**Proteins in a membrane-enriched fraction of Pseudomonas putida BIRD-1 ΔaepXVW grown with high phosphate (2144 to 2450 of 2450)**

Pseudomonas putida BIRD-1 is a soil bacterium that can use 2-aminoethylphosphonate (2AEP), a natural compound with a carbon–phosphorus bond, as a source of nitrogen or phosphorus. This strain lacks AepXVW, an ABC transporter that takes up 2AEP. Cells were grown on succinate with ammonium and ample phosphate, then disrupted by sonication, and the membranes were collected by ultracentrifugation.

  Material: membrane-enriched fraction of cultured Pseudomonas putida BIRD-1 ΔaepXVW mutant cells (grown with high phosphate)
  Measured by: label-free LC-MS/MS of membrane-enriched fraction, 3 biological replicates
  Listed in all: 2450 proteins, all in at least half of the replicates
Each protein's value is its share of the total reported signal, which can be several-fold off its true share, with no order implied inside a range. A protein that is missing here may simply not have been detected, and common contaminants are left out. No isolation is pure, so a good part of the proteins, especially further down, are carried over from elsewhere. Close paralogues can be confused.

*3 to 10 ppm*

| Gene | Protein |
| --- | --- |
| ampD |  |
| bfr |  |
| catR |  |
| ccmE |  |
| cls |  |
| codB |  |
| cps5A |  |
| dgkA |  |
| dppB |  |
| fdhD |  |
| fliP |  |
| folB |  |
| glk |  |
| glpE |  |
| glpK |  |
| hemD |  |
| hisF |  |
| hutG |  |
| ipk |  |
| ligB |  |
| mazG |  |
| mltB |  |
| mobA |  |
| pcaC |  |
| pcaQ |  |
| pfrA |  |
| phhR |  |
| PPUBIRD1_0031 | Hypothetical protein, conserved |
| PPUBIRD1_0056 | DeoR family transcriptional regulator |
| PPUBIRD1_0080 | Sigma-54 dependent transcriptional regulator |
| PPUBIRD1_0105 | Glycine betaine-binding protein |
| PPUBIRD1_0162 | Transport-associated protein |
| PPUBIRD1_0193 | GntR family transcriptional regulator |
| PPUBIRD1_0241 | Sensory box protein |
| PPUBIRD1_0302 | Hypothetical protein, conserved |
| PPUBIRD1_0306 | Polar amino acid ABC transporter, inner membrane subunit |
| PPUBIRD1_0346 | Oxidoreductase FAD-binding domain protein |
| PPUBIRD1_0364 | DNA-binding response regulator CreB |
| PPUBIRD1_0365 | Sensory histidine kinase CreC |
| PPUBIRD1_0418 | Amine oxidase |
| PPUBIRD1_0521 | Major facilitator transporter |
| PPUBIRD1_0543 | HxlR family transcriptional regulator |
| PPUBIRD1_0589 | SNARE associated Golgi protein-related protein |
| PPUBIRD1_0613 | Response regulator receiver modulated diguanylate cyclase |
| PPUBIRD1_0685 | Prepilin peptidase |
| PPUBIRD1_0782 | Glutamate racemase |
| PPUBIRD1_0784 | Hypothetical protein, conserved |
| PPUBIRD1_0786 | MerR family transcriptional regulator |
| PPUBIRD1_0853 | Anaerobic nitric oxide reductase transcription regulator |
| PPUBIRD1_0909 | Putative aminotransferase |
| PPUBIRD1_0954 | Methyltransferase type 11 |
| PPUBIRD1_0955 | Lipopolysaccharide kinase |
| PPUBIRD1_1144 | Electron transport complex, RnfABCDGE type, G subunit |
| PPUBIRD1_1161 | Major facilitator superfamily MFS_1 |
| PPUBIRD1_1223 | Integral membrane sensor signal transduction histidine kinase |
| PPUBIRD1_1258 | Protein TolA |
| PPUBIRD1_1263 | Radical SAM domain protein |
| PPUBIRD1_1323 | Allophanate hydrolase subunit 1 |
| PPUBIRD1_1324 | Urea amidolyase related protein |
| PPUBIRD1_1405 | Amino acid ABC transporter permease |
| PPUBIRD1_1483 | Hypothetical protein, conserved |
| PPUBIRD1_1484 | NAD-dependent epimerase/dehydratase |
| PPUBIRD1_1531 | Cytochrome C biogenesis protein |
| PPUBIRD1_1625 | Integral membrane sensor signal transduction histidine kinase |
| PPUBIRD1_1684 | Phosphohistidine phosphatase, SixA |
| PPUBIRD1_1695 | Two component transcriptional regulator |
| PPUBIRD1_1700 | Binding-protein-dependent transport systems inner membrane component |
| PPUBIRD1_1703 | Peptide ABC transporter, periplasmic peptide-binding protein |
| PPUBIRD1_1733 | Hypothetical protein, conserved |
| PPUBIRD1_1743 | LysR family transcriptional regulator |
| PPUBIRD1_1784 | D-hydantoinase/dihydropyrimidinase |
| PPUBIRD1_1838 | Transporter, putative |
| PPUBIRD1_1872 | LysR family transcriptional regulator |
| PPUBIRD1_1883 | Sterol-binding domain protein |
| PPUBIRD1_2012 | GntR family transcriptional regulator |
| PPUBIRD1_2031 | TetR family transcriptional regulator |
| PPUBIRD1_2079 | Amino acid ABC transporter, periplasmic amino acid-binding protein |
| PPUBIRD1_2092 | ABC transporter related protein |
| PPUBIRD1_2185 | LysR family transcriptional regulator |
| PPUBIRD1_2196 | FAD dependent oxidoreductase |
| PPUBIRD1_2224 | Carbohydrate-selective porin OprB |
| PPUBIRD1_2259 | LysR family transcriptional regulator |
| PPUBIRD1_2294 | Sigma54 specific transcriptional regulator, Fis family |
| PPUBIRD1_2334 | Acyl-CoA synthetase |
| PPUBIRD1_2351 | Hypothetical protein, conserved |
| PPUBIRD1_2360 | TPR domain-containing protein |
| PPUBIRD1_2385 | Pirin domain-containing protein |
| PPUBIRD1_2486 | PaaX family transcriptional regulator |
| PPUBIRD1_2533 | Acetyltransferase |
| PPUBIRD1_2580 | LysR family transcriptional regulator |
| PPUBIRD1_2585 | Periplasmic polyamine-binding protein, putative |
| PPUBIRD1_2614 | LysR family transcriptional regulator |
| PPUBIRD1_2707 | AraC family transcriptional regulator |
| PPUBIRD1_2734 | Hypothetical protein, conserved |
| PPUBIRD1_2817 | Trehalose synthase |
| PPUBIRD1_2829 | Winged helix family two component transcriptional regulator |
| PPUBIRD1_2870 | LysR family transcriptional regulator |
| PPUBIRD1_2884 | Hypothetical protein, conserved |
| PPUBIRD1_2902 | LysR family transcriptional regulator |
| PPUBIRD1_3047 | ABC-type branched-chain amino acid transport systems periplasmic component-like protein |
| PPUBIRD1_3062 | ABC transporter ATP-binding protein |
| PPUBIRD1_3090 | Outer membrane ferric siderophore receptor |
| PPUBIRD1_3097 | Acetyltransferase |
| PPUBIRD1_3125 | Aromatic-L-amino-acid decarboxylase |
| PPUBIRD1_3189 | Putative metal dependent phosphohydrolase |
| PPUBIRD1_3234 | Hypothetical protein, conserved |
| PPUBIRD1_3236 | Integral membrane protein TerC |
| PPUBIRD1_3262 | TonB-dependent siderophore receptor |
| PPUBIRD1_3282 | Integral membrane sensor signal transduction histidine kinase |
| PPUBIRD1_3294 | LysR family transcriptional regulator |
| PPUBIRD1_3309 | Fatty acid cistrans isomerase |
| PPUBIRD1_3343 | Hypothetical protein, conserved |
| PPUBIRD1_3357 | Para-aminobenzoate synthase, subunit I |
| PPUBIRD1_3422 | XRE family transcriptional regulator |
| PPUBIRD1_3424 | Probable K(+)/H(+) antiporter subunit A/B |
| PPUBIRD1_3443 | Phosphonoacetaldehyde hydrolase |
| PPUBIRD1_3471 | Putative aminotransferase |
| PPUBIRD1_3516 | Hypothetical protein, conserved |
| PPUBIRD1_3580 | Ferric-pseudobactin M114 receptor pbuA |
| PPUBIRD1_3628 | Glutathione S-transferase domain-containing protein |
| PPUBIRD1_3638 | Metallophosphoesterase |
| PPUBIRD1_3649 | Helix-turn-helix domain-containing protein |
| PPUBIRD1_3652 | Short-chain dehydrogenase/reductase SDR |
| PPUBIRD1_3702 | TatD family deoxyribonuclease |
| PPUBIRD1_3738 | GAF domain-containing protein |
| PPUBIRD1_3746 | Extradiol ring-cleavage dioxygenase III subunit B |
| PPUBIRD1_3757 | Hypothetical protein, conserved |
| PPUBIRD1_3776 | Hypothetical protein, conserved |
| PPUBIRD1_3790 | Glutaredoxin |
| PPUBIRD1_3820 | Capsule polysaccharide biosynthesis protein |
| PPUBIRD1_3854 | DSBA oxidoreductase |
| PPUBIRD1_3900 | Hypothetical protein, conserved |
| PPUBIRD1_3923 | Hypothetical protein, conserved |
| PPUBIRD1_3959 | Hypothetical protein, conserved |
| PPUBIRD1_3964 | Integral membrane sensor signal transduction histidine kinase |
| PPUBIRD1_4033 | UBA/THIF-type NAD/FAD binding protein |
| PPUBIRD1_4062 | TetR family transcriptional regulator |
| PPUBIRD1_4138 | Outer membrane porin |
| PPUBIRD1_4152 | Sulfate transporter |
| PPUBIRD1_4167 | LysR family transcriptional regulator |
| PPUBIRD1_4178 | PRS2-like protein |
| PPUBIRD1_4213 | ATP--cobalamin adenosyltransferase |
| PPUBIRD1_4289 | Secretion protein HlyD family protein |
| PPUBIRD1_4366 | LysR family transcriptional regulator |
| PPUBIRD1_4376 | Sulfoxide reductase catalytic subunit yedY |
| PPUBIRD1_4461 | TonB-dependent siderophore receptor |
| PPUBIRD1_4596 | PAP2 family protein/DedA family protein |
| PPUBIRD1_4620 | Hypothetical protein, conserved |
| PPUBIRD1_4671 | Iron ABC transporter, periplasmic iron-binding protein, putative |
| PPUBIRD1_4737 | Hypothetical protein, conserved |
| PPUBIRD1_4746 | Hypothetical protein, conserved |
| PPUBIRD1_4777 | Putative CheW protein |
| PPUBIRD1_4782 | TonB family protein |
| PPUBIRD1_4784 | Putative Holliday junction resolvase |
| PPUBIRD1_4839 | Hypothetical protein, conserved |
| PPUBIRD1_4951 | Hypothetical protein, conserved |
| PPUBIRD1_4996 | Hypothetical protein, conserved |
| PPUBIRD1_5032 | Sel1 domain protein repeat-containing protein |
| PPUBIRD1_5054 | Hypothetical protein, conserved |
| PPUBIRD1_5070 | Phospholipase D/transphosphatidylase |
| PPUBIRD1_5097 | Hypothetical protein, conserved |
| PPUBIRD1_5123 | Thioesterase superfamily protein |
| pqqF |  |
| priA |  |
| ptsO |  |
| recC |  |
| recR |  |
| rimM |  |
| rnpA |  |
| sspB |  |
| tatC |  |
| waaP |  |
| xdhA |  |

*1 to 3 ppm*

| Gene | Protein |
| --- | --- |
| algL |  |
| cobK |  |
| cysM |  |
| dinG |  |
| dprA |  |
| fleS |  |
| ibpA |  |
| ispD |  |
| nudH |  |
| oprH |  |
| polB |  |
| PPUBIRD1_0108 | Hypothetical protein, conserved |
| PPUBIRD1_0268 | TetR family transcriptional regulator |
| PPUBIRD1_0475 | Type III pantothenate kinase |
| PPUBIRD1_0566 | TonB-dependent receptor, plug |
| PPUBIRD1_0689 | Hypothetical protein, conserved |
| PPUBIRD1_0739 | LysR family transcriptional regulator |
| PPUBIRD1_0748 | Methylated-DNA--protein-cysteine methyltransferase |
| PPUBIRD1_0912 | TonB-dependent siderophore receptor |
| PPUBIRD1_0940 | Beta-lactamase |
| PPUBIRD1_0948 | Hydro-lyase, Fe-S type, tartrate/fumarate subfamily, alpha subunit |
| PPUBIRD1_1045 | Hypothetical protein, conserved |
| PPUBIRD1_1109 | Amino acid permease-associated region |
| PPUBIRD1_1237 | Virulence factor family protein |
| PPUBIRD1_1303 | AsnC family transcriptional regulator |
| PPUBIRD1_1377 | LysR family transcriptional regulator |
| PPUBIRD1_1394 | Integral membrane sensor signal transduction histidine kinase |
| PPUBIRD1_1397 | YCII-related domain protein |
| PPUBIRD1_1416 | Polar amino acid ABC transporter inner membrane subunit |
| PPUBIRD1_1466 | Flagellar protein FlaG protein |
| PPUBIRD1_1608 | Hypothetical protein, conserved |
| PPUBIRD1_1642 | RNA polymerase sigma factor |
| PPUBIRD1_1672 | Thioesterase superfamily protein |
| PPUBIRD1_1735 | NolW domain protein |
| PPUBIRD1_1768 | Endonuclease/exonuclease/phosphatase |
| PPUBIRD1_1782 | Dihydropyrimidine dehydrogenase |
| PPUBIRD1_1783 | Putative oxidoreductase |
| PPUBIRD1_1816 | Glutathione S-transferase-like protein |
| PPUBIRD1_1827 | Short chain dehydrogenase |
| PPUBIRD1_1847 | Mandelate racemase/muconate lactonizing protein |
| PPUBIRD1_1856 | GntR domain-containing protein |
| PPUBIRD1_1874 | Diguanylate cyclase |
| PPUBIRD1_1930 | Hypothetical protein |
| PPUBIRD1_2045 | LuxR family transcriptional regulator |
| PPUBIRD1_2056 | Aldo/keto reductase |
| PPUBIRD1_2089 | MaoC-related acyl dehydratase |
| PPUBIRD1_2130 | NUDIX hydrolase |
| PPUBIRD1_2132 | AsnC family transcriptional regulator |
| PPUBIRD1_2176 | L-sorbosone dehydrogenase |
| PPUBIRD1_2266 | Aliphatic sulfonate ABC transporter periplasmic ligand-binding protein |
| PPUBIRD1_2276 | Hypothetical protein, conserved |
| PPUBIRD1_2336 | Toluene efflux pump membrane transporter ttgB |
| PPUBIRD1_2381 | Cobalt transporter, subunit CbtB |
| PPUBIRD1_2469 | Sucrose-6-phosphate hydrolase |
| PPUBIRD1_2556 | SMP-30/gluconolaconase/LRE domain-containing protein |
| PPUBIRD1_2610 | Cro/CI family transcriptional regulator |
| PPUBIRD1_2632 | Secretion protein HlyD family protein |
| PPUBIRD1_2694 | Diguanylate cyclase |
| PPUBIRD1_2705 | Alcohol dehydrogenase, zinc-containing |
| PPUBIRD1_2716 | LysR family transcriptional regulator |
| PPUBIRD1_2728 | Transcriptional regulator MvaT, P16 subunit, putative |
| PPUBIRD1_2809 | UDP-glucose 6-dehydrogenase |
| PPUBIRD1_2851 | XRE family transcriptional regulator |
| PPUBIRD1_2918 | Pyridoxalphosphate dependent aminotransferase, class III |
| PPUBIRD1_2932 | GCN5-related N-acetyltransferase |
| PPUBIRD1_2992 | PAS/PAC sensor hybrid histidine kinase |
| PPUBIRD1_3024 | Cro/CI family transcriptional regulator |
| PPUBIRD1_3027 | Iron-containing alcohol dehydrogenase |
| PPUBIRD1_3028 | LysR family transcriptional regulator |
| PPUBIRD1_3041 | Acetyltransferase |
| PPUBIRD1_3044 | Crp/FNR family transcriptional regulator |
| PPUBIRD1_3082 | Metal dependent phosphohydrolase |
| PPUBIRD1_3130 | LysR family transcriptional regulator |
| PPUBIRD1_3226 | Putative PAS/PAC sensor protein |
| PPUBIRD1_3247 | Aminotransferase, class V |
| PPUBIRD1_3397 | Methyl-accepting chemotaxis sensory transducer |
| PPUBIRD1_3410 | Hypothetical protein, conserved |
| PPUBIRD1_3485 | TRNA-dihydrouridine synthase A |
| PPUBIRD1_3507 | Hypothetical protein, conserved |
| PPUBIRD1_3570 | Lipase, putative |
| PPUBIRD1_3660 | Multi-sensor hybrid histidine kinase |
| PPUBIRD1_3804 | ABC transporter related protein |
| PPUBIRD1_3887 | Probable M18 family aminopeptidase 2 |
| PPUBIRD1_3890 | GntR family transcriptional regulator |
| PPUBIRD1_3958 | Hypothetical protein, conserved |
| PPUBIRD1_4036 | RRNA (guanine-N(1)-)-methyltransferase |
| PPUBIRD1_4061 | Putative lipoprotein |
| PPUBIRD1_4119 | TRNA (mo5U34)-methyltransferase |
| PPUBIRD1_4157 | Integral membrane sensor signal transduction histidine kinase |
| PPUBIRD1_4235 | Protein mraZ |
| PPUBIRD1_4255 | AsnC family transcriptional regulator |
| PPUBIRD1_4301 | TonB-dependent siderophore receptor |
| PPUBIRD1_4353 | Metallopeptidase, zinc binding protein |
| PPUBIRD1_4369 | GGDEF domain-containing protein |
| PPUBIRD1_4372 | Exodeoxyribonuclease V, beta subunit |
| PPUBIRD1_4393 | C4-type zinc finger DksA/TraR family protein |
| PPUBIRD1_4437 | GntR family transcriptional regulator |
| PPUBIRD1_4479 | Hypothetical protein, conserved |
| PPUBIRD1_4487 | Hypothetical protein, conserved |
| PPUBIRD1_4497 | Hypothetical protein, conserved |
| PPUBIRD1_4498 | Putative type IV secretion system protein IcmO/DotL |
| PPUBIRD1_4589 | Rod shape-determining protein RodA |
| PPUBIRD1_4610 | Hypothetical protein, conserved |
| PPUBIRD1_4627 | D-alanine/D-serine/glycine permease |
| PPUBIRD1_4646 | TetR family transcriptional regulator |
| PPUBIRD1_4673 | Hypothetical protein, conserved |
| PPUBIRD1_4909 | TetR family transcriptional regulator |
| PPUBIRD1_4943 | SdiA-regulated domain-containing protein |
| PPUBIRD1_4965 | Sulfate ABC transporter, periplasmic sulfate-binding protein |
| PPUBIRD1_5016 | Hypothetical protein, conserved |
| rumA |  |
| sigX |  |
| soxG |  |
| wrbA |  |
| xerD |  |

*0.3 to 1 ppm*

| Gene | Description |
| --- | --- |
| def_2 |  |
| lipA |  |
| PPUBIRD1_0724 | Hypothetical protein, conserved |
| PPUBIRD1_1111 | DEAD/H associated domain protein |
| PPUBIRD1_1787 | Ribonuclease Z |
| PPUBIRD1_2003 | CheB methylesterase |
| PPUBIRD1_2234 | LysR family transcriptional regulator |
| PPUBIRD1_2339 | Integral membrane sensor signal transduction histidine kinase |
| PPUBIRD1_3107 | LysR family transcriptional regulator |
| PPUBIRD1_3467 | NADH dehydrogenase (quinone) |
| PPUBIRD1_3654 | Short-chain dehydrogenase/reductase SDR |
| PPUBIRD1_4532 | Site-specific recombinase, phage integrase family |
| PPUBIRD1_4997 | Hypothetical protein, conserved |
| PPUBIRD1_5040 | Potassium efflux system protein |
| soxB |  |
| xdhB |  |

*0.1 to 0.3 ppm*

| Gene | Protein |
| --- | --- |
| PPUBIRD1_0040 | Short-chain dehydrogenase/reductase |

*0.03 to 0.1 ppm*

| Gene | Name |
| --- | --- |
| PPUBIRD1_2510 | Cardiolipin synthase 2 |
| PPUBIRD1_4459 | Probable N-methylproline demethylase |